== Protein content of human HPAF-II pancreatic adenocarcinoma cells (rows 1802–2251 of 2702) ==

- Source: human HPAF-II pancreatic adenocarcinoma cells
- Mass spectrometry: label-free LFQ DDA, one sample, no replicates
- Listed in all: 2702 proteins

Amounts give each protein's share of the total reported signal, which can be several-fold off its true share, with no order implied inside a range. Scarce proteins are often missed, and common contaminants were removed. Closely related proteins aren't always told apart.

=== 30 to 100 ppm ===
Adhesion G protein-coupled receptor E5 (ADGRE5) [P48960]; Plasma membrane calcium-transporting ATPase 1 (ATP2B1) [P20020]; Calcium homeostasis endoplasmic reticulum protein (CHERP) [Q8IWX8]; Charged multivesicular body protein 1a (CHMP1A) [Q9HD42]; Charged multivesicular body protein 5 (CHMP5) [Q9NZZ3]; CCR4-NOT transcription complex subunit 1 (CNOT1) [A5YKK6]; Disks large homolog 1 (DLG1) [Q12959]; DnaJ homolog subfamily C member 7 (DNAJC7) [Q99615]; Endothelin-converting enzyme 1 (ECE1) [P42892]; ER membrane protein complex subunit 2 (EMC2) [Q15006]; Band 4.1-like protein 2 (EPB41L2) [O43491]; Endoplasmic reticulum-Golgi intermediate compartment protein 1 (ERGIC1) [Q969X5]; Fibronectin type III domain-containing protein 3B (FNDC3B) [Q53EP0]; Histone H1.0 (H1-0) [P07305]; Insulin-degrading enzyme (IDE) [P14735]; Isocitrate dehydrogenase [NAD] subunit beta, mitochondrial (IDH3B) [O43837]; Kynurenine--oxoglutarate transaminase 3 (KYAT3) [Q6YP21]; LIM and senescent cell antigen-like-containing domain protein 1 (LIMS1) [P48059]; Luc7-like protein 3 (LUC7L3) [O95232]; Small ribosomal subunit protein mS35 (MRPS35) [P82673]; Nuclear receptor coactivator 5 (NCOA5) [Q9HCD5]; NIF3-like protein 1 (NIF3L1) [Q9GZT8]; 60S ribosomal export protein NMD3 (NMD3) [Q96D46]; 28S rRNA (cytosine(4447)-C(5))-methyltransferase (NOP2) [P46087]; Nardilysin (NRDC) [O43847]; Nuclear pore complex protein Nup160 (NUP160) [Q12769]; Nuclear pore glycoprotein p62 (NUP62) [P37198]; Osteoclast-stimulating factor 1 (OSTF1) [Q92882].
Succinyl-CoA:3-ketoacid coenzyme A transferase 1, mitochondrial (OXCT1) [P55809]; Proline-, glutamic acid- and leucine-rich protein 1 (PELP1) [Q8IZL8]; Pescadillo homolog (PES1) [O00541]; Prefoldin subunit 4 (PFDN4) [Q9NQP4]; Phosphatidylinositol 5-phosphate 4-kinase type-2 gamma (PIP4K2C) [Q8TBX8]; Presequence protease, mitochondrial (PITRM1) [Q5JRX3]; Phospholipase B-like 1 (PLBD1) [Q6P4A8]; Peptidyl-prolyl cis-trans isomerase D (PPID) [Q08752]; Serine/threonine-protein phosphatase PP1-gamma catalytic subunit (PPP1CC) [P36873]; Serine/threonine-protein phosphatase 2A 65 kDa regulatory subunit A beta isoform (PPP2R1B) [P30154]; Serine/threonine-protein phosphatase 4 regulatory subunit 2 (PPP4R2) [Q9NY27]; PC4 and SFRS1-interacting protein (PSIP1) [O75475]; Peptidyl-tRNA hydrolase 2, mitochondrial (PTRH2) [Q9Y3E5]; Rab3 GTPase-activating protein non-catalytic subunit (RAB3GAP2) [Q9H2M9]; RNA-binding protein 47 (RBM47) [A0AV96]; ATP-dependent DNA helicase Q1 (RECQL) [P46063]; Splicing factor 3A subunit 2 (SF3A2) [Q15428]; Serine hydroxymethyltransferase, cytosolic (SHMT1) [P34896]; Spectrin beta chain, non-erythrocytic 2 (SPTBN2) [O15020]; Serine/threonine-protein kinase 26 (STK26) [Q9P289]; Syntaxin-4 (STX4) [Q12846]; Antigen peptide transporter 2 (TAP2) [Q03519]; Deoxyribonuclease TATDN1 (TATDN1) [Q6P1N9]; Transcription factor A, mitochondrial (TFAM) [Q00059]; Trans-Golgi network integral membrane protein 2 (TGOLN2) [O43493]; TIP41-like protein (TIPRL) [O75663]; Tripartite motif-containing protein 16 (TRIM16) [O95361]; Ubiquitin-conjugating enzyme E2 Z (UBE2Z) [Q9H832].
Ubiquitin recognition factor in ER-associated degradation protein 1 (UFD1) [Q92890]; Ubiquitin carboxyl-terminal hydrolase 15 (USP15) [Q9Y4E8]; tRNA (guanine-N(7)-)-methyltransferase non-catalytic subunit WDR4 (WDR4) [P57081].

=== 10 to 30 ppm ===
L-aminoadipate-semialdehyde dehydrogenase-phosphopantetheinyl transferase (AASDHPPT) [Q9NRN7]; ATP-binding cassette sub-family F member 1 (ABCF1) [Q8NE71]; ATP-binding cassette sub-family F member 3 (ABCF3) [Q9NUQ8]; Palmitoyl-protein thioesterase ABHD10, mitochondrial (ABHD10) [Q9NUJ1]; Abl interactor 1 (ABI1) [Q8IZP0]; Short-chain specific acyl-CoA dehydrogenase, mitochondrial (ACADS) [P16219]; Arf-GAP with coiled-coil, ANK repeat and PH domain-containing protein 2 (ACAP2) [Q15057]; Acyl-coenzyme A thioesterase 1 (ACOT1/ACOT2) [Q86TX2]; Peroxisomal acyl-coenzyme A oxidase 1 (ACOX1) [Q15067]; Lysophosphatidic acid phosphatase type 6 (ACP6) [Q9NPH0]; Activity-dependent neuroprotector homeobox protein (ADNP) [Q9H2P0]; ADP-dependent glucokinase (ADPGK) [Q9BRR6]; ADP-ribosylhydrolase ARH3 (ADPRS) [Q9NX46]; Adenylosuccinate lyase (ADSL) [P30566].
Mitochondrial inner membrane m-AAA protease component AFG3L2 (AFG3L2) [Q9Y4W6]; Aldo-keto reductase family 1 member C2 (AKR1C2) [P52895]; Delta-aminolevulinic acid dehydratase (ALAD) [P13716]; Methylmalonate-semialdehyde/malonate-semialdehyde dehydrogenase [acylating], mitochondrial (ALDH6A1) [Q02252]; Ankyrin repeat domain-containing protein 22 (ANKRD22) [Q5VYY1]; Anillin (ANLN) [Q9NQW6]; Anoctamin-1 (ANO1) [Q5XXA6]; AP-1 complex subunit mu-1 (AP1M1) [Q9BXS5]; AP-2 complex subunit sigma (AP2S1) [P53680]; AP-3 complex subunit mu-1 (AP3M1) [Q9Y2T2]; MICOS complex subunit MIC27 (APOOL) [Q6UXV4]; ADP-ribosylation factor GTPase-activating protein 1 (ARFGAP1) [Q8N6T3]; ADP-ribosylation factor GTPase-activating protein 2 (ARFGAP2) [Q8N6H7]; Damage-control phosphatase ARMT1 (ARMT1) [Q9H993].
Tether containing UBX domain for GLUT4 (ASPSCR1) [Q9BZE9]; Ubiquitin-like modifier-activating enzyme ATG7 (ATG7) [O95352]; Plasma membrane calcium-transporting ATPase 4 (ATP2B4) [P23634]; V-type proton ATPase subunit d 1 (ATP6V0D1) [P61421]; V-type proton ATPase subunit B, brain isoform (ATP6V1B2) [P21281]; V-type proton ATPase subunit E 1 (ATP6V1E1) [P36543]; B-cell receptor-associated protein 29 (BCAP29) [Q9UHQ4]; Breast cancer anti-estrogen resistance protein 1 (BCAR1) [P56945]; Branched-chain-amino-acid aminotransferase, mitochondrial (BCAT2) [O15382]; Myc box-dependent-interacting protein 1 (BIN1) [O00499]; Serine hydrolase BPHL (BPHL) [Q86WA6]; Protein BRICK1 (BRK1) [Q8WUW1]; Protein BUD31 homolog (BUD31) [P41223]; Histone-arginine methyltransferase CARM1 (CARM1) [Q86X55].
Caspase-3 (CASP3) [P42574]; Caspase-7 (CASP7) [P55210]; Caspase-8 (CASP8) [Q14790]; Coiled-coil domain-containing protein 186 (CCDC186) [Q7Z3E2]; Coiled-coil domain-containing protein 50 (CCDC50) [Q8IVM0]; Copper chaperone for superoxide dismutase (CCS) [O14618]; CUB domain-containing protein 1 (CDCP1) [Q9H5V8]; Cyclin-dependent kinase 2 (CDK2) [P24941]; CDK5 regulatory subunit-associated protein 3 (CDK5RAP3) [Q96JB5]; CCAAT/enhancer-binding protein zeta (CEBPZ) [Q03701]; Centromere protein V (CENPV) [Q7Z7K6]; CHMP4A [E9PSI1]; CDGSH iron-sulfur domain-containing protein 2 (CISD2) [Q8N5K1]; ATP-dependent Clp protease proteolytic subunit, mitochondrial (CLPP) [Q16740].
COX assembly mitochondrial protein homolog (CMC1) [Q7Z7K0]; Ubiquinone biosynthesis protein COQ9, mitochondrial (COQ9) [O75208]; Cleavage and polyadenylation specificity factor subunit 3 (CPSF3) [Q9UKF6]; Cleavage and polyadenylation specificity factor subunit 7 (CPSF7) [Q8N684]; Carnitine O-palmitoyltransferase 1, liver isoform (CPT1A) [P50416]; Carnitine O-palmitoyltransferase 2, mitochondrial (CPT2) [P23786]; Crk-like protein (CRKL) [P46109]; Casein kinase II subunit alpha' (CSNK2A2) [P19784]; Cullin-2 (CUL2) [Q13617]; Spliceosome-associated protein CWC15 homolog (CWC15) [Q9P013]; NADH-cytochrome b5 reductase 1 (CYB5R1) [Q9UHQ9]; Lanosterol 14-alpha demethylase (CYP51A1) [Q16850]; Small ribosomal subunit protein mS29 (DAP3) [P51398]; Discoidin, CUB and LCCL domain-containing protein 2 (DCBLD2) [Q96PD2].
Dynactin subunit 4 (DCTN4) [Q9UJW0]; DCN1-like protein 1 (DCUN1D1) [Q96GG9]; DDRGK domain-containing protein 1 (DDRGK1) [Q96HY6]; ATP-dependent RNA helicase DDX24 (DDX24) [Q9GZR7]; Derlin-1 (DERL1) [Q9BUN8]; Short-chain dehydrogenase/reductase 3 (DHRS3) [O75911]; Dickkopf-related protein 1 (DKK1) [O94907]; DnaJ homolog subfamily C member 10 (DNAJC10) [Q8IXB1]; DNA (cytosine-5)-methyltransferase 1 (DNMT1) [P26358]; Deoxynucleotidyltransferase terminal-interacting protein 2 (DNTTIP2) [Q5QJE6]; Protein Dr1 (DR1) [Q01658]; Dual specificity protein phosphatase 3 (DUSP3) [P51452]; Dynein light chain Tctex-type 1 (DYNLT1) [P63172]; Probable rRNA-processing protein EBP2 (EBNA1BP2) [Q99848].
Ephrin-B1 (EFNB1) [P98172]; EH domain-containing protein 2 (EHD2) [Q9NZN4]; Translation initiation factor eIF2B subunit alpha (EIF2B1) [Q14232]; Translation initiation factor eIF2B subunit beta (EIF2B2) [P49770]; Translation initiation factor eIF2B subunit delta (EIF2B4) [Q9UI10]; Eukaryotic translation initiation factor 4E type 2 (EIF4E2) [O60573]; Zinc phosphodiesterase ELAC protein 2 (ELAC2) [Q9BQ52]; ER membrane protein complex subunit 8 (EMC8) [O43402]; Ribosomal RNA small subunit methyltransferase NEP1 (EMG1) [Q92979]; Gamma-enolase (ENO2) [P09104]; Enolase-phosphatase E1 (ENOPH1) [Q9UHY7]; Erlin-1 (ERLIN1) [O75477]; Exocyst complex component 4 (EXOC4) [Q96A65]; Exosome complex component RRP46 (EXOSC5) [Q9NQT4].
Exosome complex component RRP42 (EXOSC7) [Q15024]; Fumarylacetoacetase (FAH) [P16930]; Oxaloacetate tautomerase FAHD1, mitochondrial (FAHD1) [Q6P587]; Protein FAM107B (FAM107B) [Q9H098]; Protocadherin Fat 1 (FAT1) [Q14517]; Pre-mRNA 3'-end-processing factor FIP1 (FIP1L1) [Q6UN15]; Flotillin-1 (FLOT1) [O75955]; pre-rRNA 2'-O-ribose RNA methyltransferase FTSJ3 (FTSJ3) [Q8IY81]; Cyclin-G-associated kinase (GAK) [O14976]; Lysosomal acid glucosylceramidase (GBA1) [P04062]; 1,4-alpha-glucan-branching enzyme (GBE1) [Q04446]; Glutamate--cysteine ligase regulatory subunit (GCLM) [P48507]; Gem-associated protein 5 (GEMIN5) [Q8TEQ6]; GRB10-interacting GYF protein 2 (GIGYF2) [Q6Y7W6].
Mannose-1-phosphate guanylyltransferase regulatory subunit alpha (GMPPA) [Q96IJ6]; Golgin subfamily A member 5 (GOLGA5) [Q8TBA6]; Golgi phosphoprotein 3 (GOLPH3) [Q9H4A6]; G-patch domain and KOW motifs-containing protein (GPKOW) [Q92917]; Gasdermin-D (GSDMD) [P57764]; Glycogen synthase kinase-3 beta (GSK3B) [P49841]; Transcription initiation factor IIB (GTF2B) [Q00403]; General transcription factor IIF subunit 2 (GTF2F2) [P13984]; Guanylate kinase (GUK1) [Q16774]; Very-long-chain (3R)-3-hydroxyacyl-CoA dehydratase 3 (HACD3) [Q9P035]; Holocytochrome c-type synthase (HCCS) [P53701]; Histone deacetylase 2 (HDAC2) [Q92769]; Haloacid dehalogenase-like hydrolase domain-containing 5 (HDHD5) [Q9BXW7]; HEAT repeat-containing protein 1 (HEATR1) [Q9H583].
Hydroxymethylglutaryl-CoA lyase, mitochondrial (HMGCL) [P35914]; Heterogeneous nuclear ribonucleoprotein L-like (HNRNPLL) [Q8WVV9]; Protein Hook homolog 1 (HOOK1) [Q9UJC3]; Heat shock 70 kDa protein 14 (HSPA14) [Q0VDF9]; Hsp70-binding protein 1 (HSPBP1) [Q9NZL4]; 17S U2 SnRNP complex component HTATSF1 (HTATSF1) [O43719]; Immunoglobulin-binding protein 1 (IGBP1) [P78318]; Protein Red (IK) [Q13123]; 2-hydroxyacyl-CoA lyase 2 (ILVBL) [A1L0T0]; Inositol polyphosphate 1-phosphatase (INPP1) [P49441]; Ras GTPase-activating-like protein IQGAP3 (IQGAP3) [Q86VI3]; Interferon regulatory factor 3 (IRF3) [Q14653]; IST1 homolog (IST1) [P53990]; E3 ubiquitin-protein ligase Itchy homolog (ITCH) [Q96J02].
Protein ITPRID2 (ITPRID2) [P28290]; Lysine-specific histone demethylase 1A (KDM1A) [O60341]; Kinesin-like protein KIF23 (KIF23) [Q02241]; KIF-binding protein (KIFBP) [Q96EK5]; L-2-hydroxyglutarate dehydrogenase, mitochondrial (L2HGDH) [Q9H9P8]; Laminin subunit alpha-3 (LAMA3) [Q16787]; Laminin subunit beta-1 (LAMB1) [P07942]; Laminin subunit gamma-1 (LAMC1) [P11047]; Ragulator complex protein LAMTOR1 (LAMTOR1) [Q6IAA8]; Ragulator complex protein LAMTOR2 (LAMTOR2) [Q9Y2Q5]; La-related protein 4 (LARP4) [Q71RC2]; Low-density lipoprotein receptor (LDLR) [P01130]; DNA ligase 1 (LIG1) [P18858]; LLGL scribble cell polarity complex component 2 (LLGL2) [Q6P1M3].
LIM and cysteine-rich domains protein 1 (LMCD1) [Q9NZU5]; Leucyl-cystinyl aminopeptidase (LNPEP) [Q9UIQ6]; Leucine-rich repeat and calponin homology domain-containing protein 4 (LRCH4) [O75427]; Leucine-rich repeat-containing protein 1 (LRRC1) [Q9BTT6]; Leucine-rich repeat-containing protein 40 (LRRC40) [Q9H9A6]; Lanosterol synthase (LSS) [P48449]; Lysophospholipase-like protein 1 (LYPLAL1) [Q5VWZ2]; Alpha-mannosidase 2 (MAN2A1) [Q16706]; Mitogen-activated protein kinase kinase kinase kinase 4 (MAP4K4) [O95819]; Serine/threonine-protein kinase MARK2 (MARK2) [Q7KZI7]; Muscleblind-like protein 1 (MBNL1) [Q9NR56]; Multiple coagulation factor deficiency protein 2 (MCFD2) [Q8NI22]; Mini-chromosome maintenance complex-binding protein (MCMBP) [Q9BTE3]; Microfibrillar-associated protein 1 (MFAP1) [P55081].
Monoglyceride lipase (MGLL) [Q99685]; Mitochondrial genome maintenance exonuclease 1 (MGME1) [Q9BQP7]; Microsomal glutathione S-transferase 2 (MGST2) [Q99735]; Melanoma inhibitory activity protein 2 (MIA2) [Q96PC5]; Proliferation marker protein Ki-67 (MKI67) [P46013]; MOB kinase activator 1A (MOB1A) [Q9H8S9]; MOB-like protein phocein (MOB4) [Q9Y3A3]; Mannosyl-oligosaccharide glucosidase (MOGS) [Q13724]; Mannose-P-dolichol utilization defect 1 protein (MPDU1) [O75352]; U3 small nucleolar ribonucleoprotein protein MPP10 (MPHOSPH10) [O00566]; Mannose-6-phosphate isomerase (MPI) [P34949]; Large ribosomal subunit protein uL11m (MRPL11) [Q9Y3B7]; Large ribosomal subunit protein uL15m (MRPL15) [Q9P015]; Large ribosomal subunit protein bL17m (MRPL17) [Q9NRX2].
Large ribosomal subunit protein uL24m (MRPL24) [Q96A35]; Large ribosomal subunit protein uL4m (MRPL4) [Q9BYD3]; Small ribosomal subunit protein uS17m (MRPS17) [Q9Y2R5]; Small ribosomal subunit protein mS22 (MRPS22) [P82650]; Small ribosomal subunit protein mS31 (MRPS31) [Q92665]; Small ribosomal subunit protein uS9m (MRPS9) [P82933]; mRNA turnover protein 4 homolog (MRTO4) [Q9UKD2]; DNA mismatch repair protein Msh2 (MSH2) [P43246]; Mesothelin (MSLN) [Q13421]; ATP synthase F(0) complex subunit 8 (MT-ATP8) [P03928]; Poly(A) RNA polymerase, mitochondrial (MTPAP) [Q9NVV4]; Metaxin-2 (MTX2) [O75431]; Diphosphomevalonate decarboxylase (MVD) [P53602]; Mevalonate kinase (MVK) [Q03426].
Myeloid-associated differentiation marker (MYADM) [Q96S97]; Unconventional myosin-Id (MYO1D) [O94832]; Unconventional myosin-Va (MYO5A) [Q9Y4I1]; Unconventional myosin-VIIb (MYO7B) [Q6PIF6]; N-alpha-acetyltransferase 10 (NAA10) [P41227]; N-alpha-acetyltransferase 25, NatB auxiliary subunit (NAA25) [Q14CX7]; NEDD8-activating enzyme E1 regulatory subunit (NAE1) [Q13564]; Condensin complex subunit 1 (NCAPD2) [Q15021]; Nuclear cap-binding protein subunit 2 (NCBP2) [P52298]; NADH dehydrogenase [ubiquinone] 1 beta subcomplex subunit 10 (NDUFB10) [O96000]; NADH dehydrogenase [ubiquinone] iron-sulfur protein 7, mitochondrial (NDUFS7) [O75251]; NADH dehydrogenase [ubiquinone] flavoprotein 2, mitochondrial (NDUFV2) [P19404]; NADH dehydrogenase [ubiquinone] flavoprotein 3, mitochondrial (NDUFV3) [P56181]; Adaptin ear-binding coat-associated protein 2 (NECAP2) [Q9NVZ3].
Negative elongation factor A (NELFA) [Q9H3P2]; NHL repeat-containing protein 2 (NHLRC2) [Q8NBF2]; Nucleolar complex protein 2 homolog (NOC2L) [Q9Y3T9]; Nucleolar protein 3 (NOL3) [O60936]; Nitric oxide synthase-interacting protein (NOSIP) [Q9Y314]; Nuclear receptor-binding protein (NRBP1) [Q9UHY1]; N-terminal Xaa-Pro-Lys N-methyltransferase 1 (NTMT1) [Q9BV86]; Cancer-related nucleoside-triphosphatase (NTPCR) [Q9BSD7]; Acyl-coenzyme A diphosphatase NUDT19 (NUDT19) [A8MXV4]; Protein numb homolog (NUMB) [P49757]; Nuclear pore complex protein Nup133 (NUP133) [Q8WUM0]; Nuclear pore complex protein Nup205 (NUP205) [Q92621]; Nuclear pore complex protein Nup214 (NUP214) [P35658]; Nucleoporin NUP35 (NUP35) [Q8NFH5].
Nucleoporin Nup43 (NUP43) [Q8NFH3]; Nuclear pore complex protein Nup88 (NUP88) [Q99567]; ORM1-like protein 3 (ORMDL3) [Q8N138]; Oxysterol-binding protein-related protein 3 (OSBPL3) [Q9H4L5]; Esterase OVCA2 (OVCA2) [Q8WZ82]; Mitochondrial inner membrane protein OXA1L (OXA1L) [Q15070]; Serine/threonine-protein kinase OSR1 (OXSR1) [O95747]; Poly(A) polymerase alpha (PAPOLA) [P51003]; Partitioning defective 6 homolog beta (PARD6B) [Q9BYG5]; Lymphokine-activated killer T-cell-originated protein kinase (PBK) [Q96KB5]; Protocadherin-1 (PCDH1) [Q08174]; Sister chromatid cohesion protein PDS5 homolog A (PDS5A) [Q29RF7]; 6-phosphofructo-2-kinase/fructose-2,6-bisphosphatase 2 (PFKFB2) [O60825]; Phosphoacetylglucosamine mutase (PGM3) [O95394].
Glycerol-3-phosphate phosphatase (PGP) [A6NDG6]; Pyroglutamyl-peptidase 1 (PGPEP1) [Q9NXJ5]; PIH1 domain-containing protein 1 (PIH1D1) [Q9NWS0]; Peptidyl-prolyl cis-trans isomerase NIMA-interacting 4 (PIN4) [Q9Y237]; Phospholipase A-2-activating protein (PLAA) [Q9Y263]; Pleckstrin homology domain-containing family A member 6 (PLEKHA6) [Q9Y2H5]; Pleiotropic regulator 1 (PLRG1) [O43660]; Polymerase delta-interacting protein 2 (POLDIP2) [Q9Y2S7]; DNA-directed RNA polymerase I subunit RPA34 (POLR1G) [O15446]; DNA-directed RNA polymerase II subunit RPB2 (POLR2B) [P30876]; DNA-directed RNA polymerases I, II, and III subunit RPABC1 (POLR2E) [P19388]; Liprin-alpha-1 (PPFIA1) [Q13136]; Protein phosphatase 1A (PPM1A) [P35813]; Protein phosphatase 1F (PPM1F) [P49593].
RelA-associated inhibitor (PPP1R13L) [Q8WUF5]; Phostensin (PPP1R18) [Q6NYC8]; Protein phosphatase inhibitor 2 (PPP1R2/PPP1R2B) [P41236]; Nuclear inhibitor of protein phosphatase 1 (PPP1R8) [Q12972]; Protein phosphatase 3 catalytic subunit alpha (PPP3CA/PPP3CB) [Q08209]; Calcineurin subunit B type 1 (PPP3R1) [P63098]; Serine/threonine-protein phosphatase 4 catalytic subunit (PPP4C) [P60510]; cAMP-dependent protein kinase catalytic subunit alpha (PRKACA) [P17612]; 5'-AMP-activated protein kinase subunit gamma-1 (PRKAG1) [P54619]; Major prion protein (PRNP) [P04156]; Phosphoribosyl pyrophosphate synthase-associated protein 1 (PRPSAP1) [Q14558]; Phosphoribosyl pyrophosphate synthase-associated protein 2 (PRPSAP2) [O60256]; Protein PRRC2A (PRRC2A) [P48634]; Prostasin (PRSS8) [Q16651].
Proteasome assembly chaperone 1 (PSMG1) [O95456]; Small ribosomal subunit protein mS39 (PTCD3) [Q96EY7]; N-acetyltaurine hydrolase (PTER) [Q96BW5]; Prostaglandin E synthase (PTGES) [O14684]; Prostaglandin E synthase 2 (PTGES2) [Q9H7Z7]; Prostaglandin reductase 2 (PTGR2) [Q8N8N7]; Focal adhesion kinase 1 (PTK2) [Q05397]; Tyrosine-protein phosphatase non-receptor type 6 (PTPN6) [P29350]; Pituitary tumor-transforming gene 1 protein-interacting protein (PTTG1IP) [P53801]; Pumilio homolog 1 (PUM1) [Q14671]; Transcriptional regulator protein Pur-beta (PURB) [Q96QR8]; Poliovirus receptor (PVR) [P15151]; Periodic tryptophan protein 2 homolog (PWP2) [Q15269]; Queuine tRNA-ribosyltransferase catalytic subunit 1 (QTRT1) [Q9BXR0].
Ras-related protein Rab-18 (RAB18) [Q9NP72]; Ras-related protein Rab-34 (RAB34) [Q9BZG1]; Ras-related protein Rab-3D (RAB3D) [O95716]; Rab3 GTPase-activating protein catalytic subunit (RAB3GAP1) [Q15042]; Double-strand-break repair protein rad21 homolog (RAD21) [O60216]; Ankycorbin (RAI14) [Q9P0K7]; Ran-binding protein 3 (RANBP3) [Q9H6Z4]; Ras-related protein Rap-2b (RAP2B/RAP2A) [P61225]; Ras GTPase-activating protein 1 (RASA1) [P20936]; RNA-binding protein 15 (RBM15) [Q96T37]; Pre-mRNA-splicing factor RBM22 (RBM22) [Q9NW64]; Reticulocalbin-2 (RCN2) [Q14257]; Transcription factor p65 (RELA) [Q04206]; All-trans-retinol 13,14-reductase (RETSAT) [Q6NUM9].
Replication factor C subunit 3 (RFC3) [P40938]; GTP-binding protein Rheb (RHEB) [Q15382]; Mitochondrial Rho GTPase 2 (RHOT2) [Q8IXI1]; Antiviral innate immune response receptor RIG-I (RIGI) [O95786]; E3 ubiquitin-protein ligase RNF31 (RNF31) [Q96EP0]; RNA polymerase II-associated protein 3 (RPAP3) [Q9H6T3]; Ribosomal protein S6 kinase alpha-1 (RPS6KA1) [Q15418]; Ras-related protein R-Ras (RRAS) [P10301]; Ribonucleoside-diphosphate reductase large subunit (RRM1) [P23921]; Ribosome biogenesis regulatory protein homolog (RRS1) [Q15050]; Ribosomal L1 domain-containing protein 1 (RSL1D1) [O76021]; Ras suppressor protein 1 (RSU1) [Q15404]; RNA 3'-terminal phosphate cyclase (RTCA) [O00442]; Deoxynucleoside triphosphate triphosphohydrolase SAMHD1 (SAMHD1) [Q9Y3Z3].
Serine--tRNA ligase, mitochondrial (SARS2) [Q9NP81]; Protein scribble homolog (SCRIB) [Q14160]; Syndecan-1 (SDC1) [P18827]; Stromal cell-derived factor 2 (SDF2) [Q99470]; Stromal cell-derived factor 2-like protein 1 (SDF2L1) [Q9HCN8]; Translocation protein SEC63 homolog (SEC63) [Q9UGP8]; Nucleoporin SEH1 (SEH1L) [Q96EE3]; Serpin B8 (SERPINB8) [P50452]; Adapter SH3BGRL (SH3BGRL) [O75368]; Endophilin-B2 (SH3GLB2) [Q9NR46]; SHC-transforming protein 1 (SHC1) [P29353]; Sodium-dependent phosphate transporter 2 (SLC20A2) [Q08357]; Zinc transporter 7 (SLC30A7) [Q8NEW0]; Sodium/myo-inositol cotransporter (SLC5A3) [P53794].
Solute carrier family 67 member A1 (SLC67A1) [Q96BI1]; SWI/SNF-related matrix-associated actin-dependent regulator of chromatin subfamily B member 1 (SMARCB1) [Q12824]; Structural maintenance of chromosomes protein 2 (SMC2) [O95347]; Synaptosomal-associated protein 29 (SNAP29) [O95721]; Sorting nexin-2 (SNX2) [O60749]; SPRY domain-containing protein 4 (SPRYD4) [Q8WW59]; Splicing regulatory glutamine/lysine-rich protein 1 (SREK1) [Q8WXA9]; Protein phosphatase Slingshot homolog 3 (SSH3) [Q8TE77]; STAM-binding protein (STAMBP) [O95630]; Signal transducer and activator of transcription 3 (STAT3) [P40763]; Serine/threonine-protein kinase 10 (STK10) [O94804]; Striatin (STRN) [O43815]; E3 ubiquitin-protein ligase CHIP (STUB1) [Q9UNE7]; Syntaxin-12 (STX12) [Q86Y82].
Syntaxin-7 (STX7) [O15400]; Syntaxin-binding protein 3 (STXBP3) [O00186]; Succinate--CoA ligase [ADP-forming] subunit beta, mitochondrial (SUCLA2) [Q9P2R7]; SUN domain-containing protein 1 (SUN1) [O94901]; Switch-associated protein 70 (SWAP70) [Q9UH65]; Synapse-associated protein 1 (SYAP1) [Q96A49]; Tapasin (TAPBP) [O15533]; TBC1 domain family member 10B (TBC1D10B) [Q4KMP7]; Tubulin-specific chaperone D (TBCD) [Q9BTW9]; Tubulin-specific chaperone E (TBCE) [Q15813]; Transducin beta-like protein 3 (TBL3) [Q12788]; Thymocyte nuclear protein 1 (THYN1) [Q9P016]; Mitochondrial import inner membrane translocase subunit TIM50 (TIMM50) [Q3ZCQ8]; Calcium load-activated calcium channel (TMCO1) [Q9UM00].
Transmembrane protein 263 (TMEM263) [Q8WUH6]; Transmembrane protein 41A (TMEM41A) [Q96HV5]; Transmembrane protease serine 4 (TMPRSS4) [Q9NRS4]; Transportin-3 (TNPO3) [Q9Y5L0]; Toll-interacting protein (TOLLIP) [Q9H0E2]; Torsin-1A-interacting protein 2 (TOR1AIP2) [Q8NFQ8]; TP53-binding protein 1 (TP53BP1) [Q12888]; Quinone oxidoreductase PIG3 (TP53I3) [Q53FA7]; Tripeptidyl-peptidase 2 (TPP2) [P29144]; Trafficking protein particle complex subunit 3 (TRAPPC3) [O43617]; Telomerase RNA component interacting RNase (TRIR) [Q9BQ61]; tRNA (guanine(26)-N(2))-dimethyltransferase (TRMT1) [Q9NXH9]; Multifunctional methyltransferase subunit TRM112-like protein (TRMT112) [Q9UI30]; Tumor susceptibility gene 101 protein (TSG101) [Q99816].
Translin-associated protein X (TSNAX) [Q99598]; Tetraspanin-13 (TSPAN13) [O95857]; Tetraspanin-15 (TSPAN15) [O95858]; Pre-rRNA-processing protein TSR1 homolog (TSR1) [Q2NL82]; Tubulin gamma-1 chain (TUBG1/TUBG2) [P23258]; Ubiquitin-like modifier-activating enzyme 5 (UBA5) [Q9GZZ9]; Ubiquitin-associated protein 2 (UBAP2) [Q5T6F2]; Ubiquitin-conjugating enzyme E2 G2 (UBE2G2) [P60604]; Ubiquitin-conjugating enzyme E2 H (UBE2H) [P62256]; Ubiquitin-like protein 4A (UBL4A) [P11441]; Ubiquitin-like domain-containing CTD phosphatase 1 (UBLCP1) [Q8WVY7]; UBX domain-containing protein 1 (UBXN1) [Q04323]; Protein unc-45 homolog A (UNC45A) [Q9H3U1]; Uroporphyrinogen decarboxylase (UROD) [P06132].
Ubiquitin carboxyl-terminal hydrolase 39 (USP39) [Q53GS9]; U3 small nucleolar RNA-associated protein 14 homolog A (UTP14A) [Q9BVJ6]; Vacuolar protein sorting-associated protein 28 homolog (VPS28) [Q9UK41]; Vacuolar protein sorting-associated protein 4A (VPS4A) [Q9UN37]; WASH complex subunit 5 (WASHC5) [Q12768]; WD repeat and HMG-box DNA-binding protein 1 (WDHD1) [O75717]; WD repeat-containing protein 18 (WDR18) [Q9BV38]; WD repeat-containing protein 36 (WDR36) [Q8NI36]; WD repeat-containing protein 75 (WDR75) [Q8IWA0]; Exportin-7 (XPO7) [Q9UIA9]; Exportin-T (XPOT) [O43592]; Transcriptional repressor protein YY1 (YY1/YY2) [P25490]; Zinc finger CCCH domain-containing protein 11A (ZC3H11A) [O75152].